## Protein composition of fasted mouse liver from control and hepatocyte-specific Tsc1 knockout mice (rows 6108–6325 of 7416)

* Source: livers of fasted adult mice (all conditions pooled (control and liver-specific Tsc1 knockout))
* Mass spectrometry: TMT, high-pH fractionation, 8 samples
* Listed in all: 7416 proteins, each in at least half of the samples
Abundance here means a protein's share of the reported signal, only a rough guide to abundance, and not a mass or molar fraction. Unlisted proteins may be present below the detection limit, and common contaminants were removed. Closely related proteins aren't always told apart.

{"gene": "Vasn", "protein name": "Vasorin", "share (ppm)": 12}
{"gene": "Pnisr", "protein name": "Arginine/serine-rich protein PNISR", "share (ppm)": 12}
{"gene": "Ankrd40", "protein name": "Ankyrin repeat domain-containing protein 40", "share (ppm)": 12}
{"gene": "Gpatch8", "protein name": "G patch domain-containing protein 8", "share (ppm)": 12}
{"gene": "Madd", "protein name": "MAP kinase-activating death domain protein", "share (ppm)": 12}
{"gene": "Tmem82", "protein name": "Transmembrane protein 82", "share (ppm)": 12}
{"gene": "Lztr1", "protein name": "Leucine-zipper-like transcriptional regulator 1", "share (ppm)": 12}
{"gene": "Etv6", "protein name": "Transcription factor ETV6", "share (ppm)": 12}
{"gene": "Dvl1", "protein name": "Segment polarity protein dishevelled homolog DVL-1", "share (ppm)": 12}
{"gene": "Cep43", "protein name": "Centrosomal protein 43", "share (ppm)": 12}
{"gene": "Nrbp2", "protein name": "Nuclear receptor-binding protein 2", "share (ppm)": 12}
{"gene": "Ighv1-5", "protein name": "Immunoglobulin heavy variable V1-5", "share (ppm)": 12}
{"gene": "Rnd3", "protein name": "Rho-related GTP-binding protein RhoE", "share (ppm)": 12}
{"gene": "Tprkb", "protein name": "EKC/KEOPS complex subunit Tprkb", "share (ppm)": 12}
{"gene": "Smco4", "protein name": "Single-pass membrane and coiled-coil domain-containing protein 4", "share (ppm)": 12}
{"gene": "Zfc3h1", "protein name": "Zinc finger, C3H1-type containing", "share (ppm)": 12}
{"gene": "Vamp5", "protein name": "Vesicle-associated membrane protein 5", "share (ppm)": 12}
{"gene": "Slx9", "protein name": "Ribosome biogenesis protein SLX9 homolog", "share (ppm)": 12}
{"gene": "Cwc27", "protein name": "Spliceosome-associated protein CWC27 homolog", "share (ppm)": 12}
{"gene": "Znf787", "protein name": "Zinc finger protein 787", "share (ppm)": 12}
{"gene": "Ighmbp2", "protein name": "DNA-binding protein SMUBP-2", "share (ppm)": 12}
{"gene": "Mettl17", "protein name": "Ribosome assembly protein METTL17, mitochondrial", "share (ppm)": 12}
{"gene": "Pdp1", "protein name": "[Pyruvate dehydrogenase [acetyl-transferring]]-phosphatase 1, mitochondrial", "share (ppm)": 12}
{"gene": "Taf2", "protein name": "Transcription initiation factor TFIID subunit 2", "share (ppm)": 12}
{"gene": "Setd6", "protein name": "N-lysine methyltransferase SETD6", "share (ppm)": 12}
{"gene": "Stradb", "protein name": "STE20-related kinase adapter protein beta", "share (ppm)": 12}
{"gene": "Map4k3", "protein name": "Mitogen-activated protein kinase kinase kinase kinase 3", "share (ppm)": 12}
{"gene": "Ints15", "protein name": "Integrator complex subunit 15", "share (ppm)": 12}
{"gene": "Cnnm4", "protein name": "Metal transporter CNNM4", "share (ppm)": 12}
{"gene": "Cpsf4", "protein name": "Cleavage and polyadenylation specificity factor subunit 4", "share (ppm)": 12}
{"gene": "Ntan1", "protein name": "Protein N-terminal asparagine amidohydrolase", "share (ppm)": 12}
{"gene": "Utp25", "protein name": "U3 small nucleolar RNA-associated protein 25 homolog", "share (ppm)": 12}
{"gene": "Cebpb", "protein name": "CCAAT/enhancer-binding protein beta", "share (ppm)": 12}
{"gene": "Fmc1", "protein name": "Protein FMC1 homolog", "share (ppm)": 12}
{"gene": "Fhip1a", "protein name": "FHF complex subunit HOOK-interacting protein 1A", "share (ppm)": 12}
{"gene": "Tmem260", "protein name": "Protein O-mannosyl-transferase TMEM260", "share (ppm)": 12}
{"gene": "Qtrt1", "protein name": "Queuine tRNA-ribosyltransferase catalytic subunit 1", "share (ppm)": 12}
{"gene": "Acsm2", "protein name": "Acyl-coenzyme A synthetase ACSM2, mitochondrial", "share (ppm)": 12}
{"gene": "Bysl", "protein name": "Bystin", "share (ppm)": 12}
{"gene": "Polr2l", "protein name": "DNA-directed RNA polymerases I, II, and III subunit RPABC5", "share (ppm)": 12}
{"gene": "Hycc1", "protein name": "Hyccin PI4KA lipid kinase complex subunit 1", "share (ppm)": 12}
{"gene": "S100a4", "protein name": "Protein S100-A4", "share (ppm)": 12}
{"gene": "Rrp15", "protein name": "RRP15-like protein", "share (ppm)": 12}
{"gene": "Stk11", "protein name": "Serine/threonine-protein kinase STK11", "share (ppm)": 12}
{"gene": "Tspan14", "protein name": "Tetraspanin-14", "share (ppm)": 12}
{"gene": "Rmnd5a", "protein name": "E3 ubiquitin-protein ligase RMND5A", "share (ppm)": 12}
{"gene": "Fra10ac1", "protein name": "Protein FRA10AC1 homolog", "share (ppm)": 12}
{"gene": "Pstk", "protein name": "L-seryl-tRNA(Sec) kinase", "share (ppm)": 12}
{"gene": "Rbx1", "protein name": "E3 ubiquitin-protein ligase RBX1", "share (ppm)": 12}
{"gene": "Flcn", "protein name": "Folliculin", "share (ppm)": 12}
{"gene": "Fdx2", "protein name": "Ferredoxin-2, mitochondrial", "share (ppm)": 12}
{"gene": "Cptp", "protein name": "Ceramide-1-phosphate transfer protein", "share (ppm)": 12}
{"gene": "Nsd3", "protein name": "Histone-lysine N-methyltransferase NSD3", "share (ppm)": 12}
{"gene": "Serpina1e", "protein name": "Alpha-1-antitrypsin 1-5", "share (ppm)": 12}
{"gene": "Coa3", "protein name": "Cytochrome c oxidase assembly factor 3 homolog, mitochondrial", "share (ppm)": 12}
{"gene": "Fam13a", "protein name": "Protein FAM13A", "share (ppm)": 12}
{"gene": "Ralgps2", "protein name": "Ras-specific guanine nucleotide-releasing factor RalGPS2", "share (ppm)": 12}
{"gene": "Ppp1r9b", "protein name": "Neurabin-2", "share (ppm)": 12}
{"gene": "Fmnl1", "protein name": "Formin-like protein 1", "share (ppm)": 12}
{"gene": "Hist1h2af", "protein name": "Histone H2A type 1-F", "share (ppm)": 12}
{"gene": "Polr3b", "protein name": "DNA-directed RNA polymerase III subunit RPC2", "share (ppm)": 12}
{"gene": "Ptprb", "protein name": "Receptor-type tyrosine-protein phosphatase beta", "share (ppm)": 12}
{"gene": "Phospho2", "protein name": "Pyridoxal phosphate phosphatase PHOSPHO2", "share (ppm)": 12}
{"gene": "Eif2ak4", "protein name": "eIF-2-alpha kinase GCN2", "share (ppm)": 12}
{"gene": "Atf7ip", "protein name": "Activating transcription factor 7-interacting protein 1", "share (ppm)": 12}
{"gene": "Hps3", "protein name": "BLOC-2 complex member HPS3", "share (ppm)": 12}
{"gene": "Mrpl52", "protein name": "Large ribosomal subunit protein mL52", "share (ppm)": 12}
{"gene": "Carmil2", "protein name": "Capping protein, Arp2/3 and myosin-I linker protein 2", "share (ppm)": 12}
{"gene": "Napsa", "protein name": "Napsin-A", "share (ppm)": 12}
{"gene": "Mup2", "protein name": "Major urinary protein 2", "share (ppm)": 12}
{"gene": "Tpst1", "protein name": "Protein-tyrosine sulfotransferase 1", "share (ppm)": 12}
{"gene": "Tmem41b", "protein name": "Transmembrane protein 41B", "share (ppm)": 12}
{"gene": "Apoa2", "protein name": "Apolipoprotein A-II", "share (ppm)": 12}
{"gene": "Nfkbib", "protein name": "NF-kappa-B inhibitor beta", "share (ppm)": 12}
{"gene": "Fbxo31", "protein name": "F-box only protein 31", "share (ppm)": 12}
{"gene": "Art4", "protein name": "Ecto-ADP-ribosyltransferase 4", "share (ppm)": 12}
{"gene": "R3hcc1", "protein name": "R3H and coiled-coil domain-containing protein 1", "share (ppm)": 12}
{"gene": "Lpin3", "protein name": "Phosphatidate phosphatase LPIN3", "share (ppm)": 12}
{"gene": "Rnf185", "protein name": "E3 ubiquitin-protein ligase RNF185", "share (ppm)": 12}
{"gene": "Gbp11", "protein name": "Guanylate binding protein 11", "share (ppm)": 12}
{"gene": "Sesn2", "protein name": "Sestrin-2", "share (ppm)": 12}
{"gene": "Pip5k1a", "protein name": "Phosphatidylinositol 4-phosphate 5-kinase type-1 alpha", "share (ppm)": 12}
{"gene": "Taf6l", "protein name": "TAF6-like RNA polymerase II p300/CBP-associated factor-associated factor 65 kDa subunit 6L", "share (ppm)": 12}
{"gene": "Rsrc1", "protein name": "Serine/Arginine-related protein 53", "share (ppm)": 12}
{"gene": "Fgd5", "protein name": "FYVE, RhoGEF and PH domain-containing protein 5", "share (ppm)": 12}
{"gene": "Tmem115", "protein name": "Transmembrane protein 115", "share (ppm)": 12}
{"gene": "Txndc11", "protein name": "Thioredoxin domain-containing protein 11", "share (ppm)": 12}
{"gene": "Zfp948", "protein name": "Zinc finger protein 948", "share (ppm)": 11}
{"gene": "Qtrt2", "protein name": "Queuine tRNA-ribosyltransferase accessory subunit 2", "share (ppm)": 11}
{"gene": "Dcun1d4", "protein name": "DCN1-like protein 4", "share (ppm)": 11}
{"gene": "Gucy1a1", "protein name": "Guanylate cyclase soluble subunit alpha-1", "share (ppm)": 11}
{"gene": "Hscb", "protein name": "Iron-sulfur cluster co-chaperone protein HscB", "share (ppm)": 11}
{"gene": "Reep4", "protein name": "Receptor expression-enhancing protein 4", "share (ppm)": 11}
{"gene": "Ninj1", "protein name": "Ninjurin-1", "share (ppm)": 11}
{"gene": "Sp110", "protein name": "Sp110 nuclear body protein", "share (ppm)": 11}
{"gene": "Zfyve9", "protein name": "Zinc finger FYVE domain-containing protein", "share (ppm)": 11}
{"gene": "Cmc2", "protein name": "COX assembly mitochondrial protein 2 homolog", "share (ppm)": 11}
{"gene": "Pacs2", "protein name": "Phosphofurin acidic cluster sorting protein 2", "share (ppm)": 11}
{"gene": "Crls1", "protein name": "Cardiolipin synthase (CMP-forming)", "share (ppm)": 11}
{"gene": "Cgrrf1", "protein name": "Cell growth regulator with RING finger domain protein 1", "share (ppm)": 11}
{"gene": "Hid1", "protein name": "Protein HID1", "share (ppm)": 11}
{"gene": "Rfesd", "protein name": "Rieske domain-containing protein", "share (ppm)": 11}
{"gene": "Abca7", "protein name": "ATP-binding cassette sub-family A member 7", "share (ppm)": 11}
{"gene": "Rapgef2", "protein name": "Rap guanine nucleotide exchange factor 2", "share (ppm)": 11}
{"gene": "Nr2f6", "protein name": "Nuclear receptor subfamily 2 group F member 6", "share (ppm)": 11}
{"gene": "Trim24", "protein name": "Transcription intermediary factor 1-alpha", "share (ppm)": 11}
{"gene": "Hgf", "protein name": "Hepatocyte growth factor", "share (ppm)": 11}
{"gene": "Prkci", "protein name": "Protein kinase C iota type", "share (ppm)": 11}
{"gene": "Pde4c", "protein name": "3',5'-cyclic-AMP phosphodiesterase 4C", "share (ppm)": 11}
{"gene": "Krit1", "protein name": "Krev interaction trapped protein 1", "share (ppm)": 11}
{"gene": "Retreg2", "protein name": "Reticulophagy regulator 2", "share (ppm)": 11}
{"gene": "Praf2", "protein name": "PRA1 family protein 2", "share (ppm)": 11}
{"gene": "Xpo6", "protein name": "Exportin-6", "share (ppm)": 11}
{"gene": "Nsmce1", "protein name": "Non-structural maintenance of chromosomes element 1 homolog", "share (ppm)": 11}
{"gene": "Igkv4-53", "protein name": "Immunoglobulin kappa variable 4-53", "share (ppm)": 11}
{"gene": "Alg3", "protein name": "Dol-P-Man:Man(5)GlcNAc(2)-PP-Dol alpha-1,3-mannosyltransferase", "share (ppm)": 11}
{"gene": "Apc", "protein name": "Adenomatous polyposis coli protein", "share (ppm)": 11}
{"gene": "Efemp1", "protein name": "EGF-containing fibulin-like extracellular matrix protein 1", "share (ppm)": 11}
{"gene": "Eral1", "protein name": "GTPase Era, mitochondrial", "share (ppm)": 11}
{"gene": "Rhbdd1", "protein name": "Rhomboid-related protein 4", "share (ppm)": 11}
{"gene": "Ints2", "protein name": "Integrator complex subunit 2", "share (ppm)": 11}
{"gene": "Ndufaf6", "protein name": "NADH dehydrogenase (ubiquinone) complex I, assembly factor 6", "share (ppm)": 11}
{"gene": "Mtfp1", "protein name": "Mitochondrial fission process protein 1", "share (ppm)": 11}
{"gene": "Dcp1a", "protein name": "mRNA-decapping enzyme 1A", "share (ppm)": 11}
{"gene": "Arid2", "protein name": "AT-rich interactive domain-containing protein 2", "share (ppm)": 11}
{"gene": "Aatf", "protein name": "Protein AATF", "share (ppm)": 11}
{"gene": "Tom1l1", "protein name": "TOM1-like protein 1", "share (ppm)": 11}
{"gene": "Dnajc28", "protein name": "DnaJ homolog subfamily C member 28", "share (ppm)": 11}
{"gene": "Itga8", "protein name": "Integrin alpha-8", "share (ppm)": 11}
{"gene": "Bcar1/Nedd9", "protein name": "Breast cancer anti-estrogen resistance protein 1", "share (ppm)": 11}
{"gene": "Tmem254", "protein name": "Transmembrane protein 254", "share (ppm)": 11}
{"gene": "Aqp8", "protein name": "Aquaporin-8", "share (ppm)": 11}
{"gene": "Eno3", "protein name": "Beta-enolase", "share (ppm)": 11}
{"gene": "Fbln2", "protein name": "Fibulin-2", "share (ppm)": 11}
{"gene": "Map3k11", "protein name": "Mitogen-activated protein kinase kinase kinase 11", "share (ppm)": 11}
{"gene": "Sap130", "protein name": "Histone deacetylase complex subunit SAP130", "share (ppm)": 11}
{"gene": "Cdyl", "protein name": "Chromodomain Y-like protein", "share (ppm)": 11}
{"gene": "Plce1", "protein name": "1-phosphatidylinositol 4,5-bisphosphate phosphodiesterase epsilon-1", "share (ppm)": 11}
{"gene": "Fgfr1op2", "protein name": "FGFR1 oncogene partner 2 homolog", "share (ppm)": 11}
{"gene": "Atm", "protein name": "Serine-protein kinase ATM", "share (ppm)": 11}
{"gene": "Inhbe", "protein name": "Inhibin beta E chain", "share (ppm)": 11}
{"gene": "Oaf", "protein name": "Out at first protein homolog", "share (ppm)": 11}
{"gene": "Rhob", "protein name": "Rho-related GTP-binding protein RhoB", "share (ppm)": 11}
{"gene": "Klb", "protein name": "Beta-klotho", "share (ppm)": 11}
{"gene": "Pusl1", "protein name": "tRNA pseudouridine synthase-like 1", "share (ppm)": 11}
{"gene": "Topors", "protein name": "E3 ubiquitin-protein ligase Topors", "share (ppm)": 11}
{"gene": "Wwc1", "protein name": "Protein KIBRA", "share (ppm)": 11}
{"gene": "Gfod2", "protein name": "Glucose-fructose oxidoreductase domain-containing protein 2", "share (ppm)": 11}
{"gene": "Polr3f", "protein name": "DNA-directed RNA polymerase III subunit RPC6", "share (ppm)": 11}
{"gene": "Pou2f1", "protein name": "POU domain, class 2, transcription factor 1", "share (ppm)": 11}
{"gene": "Ube2j2", "protein name": "Ubiquitin-conjugating enzyme E2 J2", "share (ppm)": 11}
{"gene": "Espn", "protein name": "Espin", "share (ppm)": 11}
{"gene": "Rufy2", "protein name": "RUN and FYVE domain-containing protein 2", "share (ppm)": 11}
{"gene": "Prmt7", "protein name": "Protein arginine N-methyltransferase 7", "share (ppm)": 11}
{"gene": "Oas3", "protein name": "2'-5'-oligoadenylate synthase 3", "share (ppm)": 11}
{"gene": "Pcnx3", "protein name": "Pecanex-like protein 3", "share (ppm)": 11}
{"gene": "Serpina3g", "protein name": "Serine protease inhibitor A3G", "share (ppm)": 11}
{"gene": "Lpcat2", "protein name": "Lysophosphatidylcholine acyltransferase 2", "share (ppm)": 11}
{"gene": "Rab28", "protein name": "Ras-related protein Rab-28", "share (ppm)": 11}
{"gene": "Whr1", "protein name": "Winged helix repair factor 1", "share (ppm)": 11}
{"gene": "Zc3h8", "protein name": "Zinc finger CCCH domain-containing protein 8", "share (ppm)": 11}
{"gene": "Mb21d2", "protein name": "Nucleotidyltransferase MB21D2", "share (ppm)": 11}
{"gene": "Dph1", "protein name": "2-(3-amino-3-carboxypropyl)histidine synthase subunit 1", "share (ppm)": 11}
{"gene": "Nol9", "protein name": "Polynucleotide 5'-hydroxyl-kinase NOL9", "share (ppm)": 11}
{"gene": "Ighv1-47", "protein name": "Immunoglobulin heavy variable 1-47", "share (ppm)": 11}
{"gene": "Frk", "protein name": "Tyrosine-protein kinase FRK", "share (ppm)": 11}
{"gene": "Igkv4-61", "protein name": "Ig kappa chain V-IV region S107B", "share (ppm)": 11}
{"gene": "Mgrn1", "protein name": "E3 ubiquitin-protein ligase MGRN1", "share (ppm)": 11}
{"gene": "Gbp5", "protein name": "Guanylate-binding protein 5", "share (ppm)": 11}
{"gene": "Syngr2", "protein name": "Synaptogyrin-2", "share (ppm)": 11}
{"gene": "Ap1ar", "protein name": "AP1AR", "share (ppm)": 11}
{"gene": "Gngt2", "protein name": "Guanine nucleotide-binding protein G(I)/G(S)/G(O) subunit gamma-T2", "share (ppm)": 11}
{"gene": "Trmt61a", "protein name": "tRNA (adenine(58)-N(1))-methyltransferase catalytic subunit TRMT61A", "share (ppm)": 11}
{"gene": "Rogdi", "protein name": "Protein rogdi homolog", "share (ppm)": 11}
{"gene": "Pphln1", "protein name": "Periphilin-1", "share (ppm)": 11}
{"gene": "Rab33b", "protein name": "Ras-related protein Rab-33B", "share (ppm)": 11}
{"gene": "Ptk7", "protein name": "Inactive tyrosine-protein kinase 7", "share (ppm)": 11}
{"gene": "Stard3", "protein name": "StAR-related lipid transfer protein 3", "share (ppm)": 11}
{"gene": "Rgp1", "protein name": "RAB6A-GEF complex partner protein 2", "share (ppm)": 11}
{"gene": "Prkce", "protein name": "Protein kinase C epsilon type", "share (ppm)": 11}
{"gene": "Pigw", "protein name": "Glucosaminyl-phosphatidylinositol-acyltransferase PIGW", "share (ppm)": 11}
{"gene": "Rpap2", "protein name": "Putative RNA polymerase II subunit B1 CTD phosphatase Rpap2", "share (ppm)": 11}
{"gene": "Polr3c", "protein name": "DNA-directed RNA polymerase III subunit RPC3", "share (ppm)": 11}
{"gene": "Mau2", "protein name": "MAU2 chromatid cohesion factor homolog", "share (ppm)": 11}
{"gene": "Rfc5", "protein name": "Replication factor C subunit 5", "share (ppm)": 11}
{"gene": "Fbxo9", "protein name": "F-box only protein 9", "share (ppm)": 11}
{"gene": "Caskin2", "protein name": "Caskin-2", "share (ppm)": 11}
{"gene": "Lsm1", "protein name": "U6 snRNA-associated Sm-like protein LSm1", "share (ppm)": 11}
{"gene": "Fyn", "protein name": "Tyrosine-protein kinase Fyn", "share (ppm)": 11}
{"gene": "P01663", "protein name": "Ig kappa chain V-III region PC 4050", "share (ppm)": 11}
{"gene": "Mlf2", "protein name": "Myeloid leukemia factor 2", "share (ppm)": 11}
{"gene": "Cry1", "protein name": "Cryptochrome-1", "share (ppm)": 11}
{"gene": "Aqp9", "protein name": "Aquaporin-9", "share (ppm)": 11}
{"gene": "Arhgef15", "protein name": "Rho guanine nucleotide exchange factor 15", "share (ppm)": 11}
{"gene": "Ppp1r14a", "protein name": "Protein phosphatase 1 regulatory subunit 14A", "share (ppm)": 11}
{"gene": "Zwint", "protein name": "Outer kinetochore KNL1 complex subunit ZWINT", "share (ppm)": 11}
{"gene": "Pcbp3", "protein name": "Poly(rC)-binding protein 3", "share (ppm)": 11}
{"gene": "Suz12", "protein name": "Polycomb protein Suz12", "share (ppm)": 11}
{"gene": "Ormdl3", "protein name": "ORM1-like protein 3", "share (ppm)": 11}
{"gene": "Yif1b", "protein name": "Protein YIF1B", "share (ppm)": 11}
{"gene": "Myo1g", "protein name": "Unconventional myosin-Ig", "share (ppm)": 11}
{"gene": "Slc9a8", "protein name": "Sodium/hydrogen exchanger 8", "share (ppm)": 11}
{"gene": "Angel2", "protein name": "Protein angel homolog 2", "share (ppm)": 11}
{"gene": "Abhd17b", "protein name": "Alpha/beta hydrolase domain-containing protein 17B", "share (ppm)": 11}
{"gene": "Stn1", "protein name": "CST complex subunit STN1", "share (ppm)": 11}
{"gene": "Mob2", "protein name": "MOB kinase activator 2", "share (ppm)": 11}
{"gene": "Cmtm6", "protein name": "CKLF-like MARVEL transmembrane domain-containing protein 6", "share (ppm)": 11}
{"gene": "Ctsw", "protein name": "Cathepsin W", "share (ppm)": 11}
{"gene": "Proser2", "protein name": "Proline and serine-rich protein 2", "share (ppm)": 11}
{"gene": "Avpi1", "protein name": "Arginine vasopressin-induced protein 1", "share (ppm)": 11}
{"gene": "Cdk8/Cdk19", "protein name": "Cyclin-dependent kinase 8", "share (ppm)": 11}
{"gene": "Tbxas1", "protein name": "Thromboxane-A synthase", "share (ppm)": 11}
{"gene": "Dok1", "protein name": "Docking protein 1", "share (ppm)": 11}
{"gene": "Thy1", "protein name": "Thy-1 membrane glycoprotein", "share (ppm)": 10}
{"gene": "Srcap", "protein name": "Snf2-related CREBBP activator protein", "share (ppm)": 10}
{"gene": "Fyb2", "protein name": "FYN-binding protein 2", "share (ppm)": 10}
{"gene": "Mrpl35", "protein name": "Large ribosomal subunit protein bL35m", "share (ppm)": 10}
{"gene": "Dolk", "protein name": "Dolichol kinase", "share (ppm)": 10}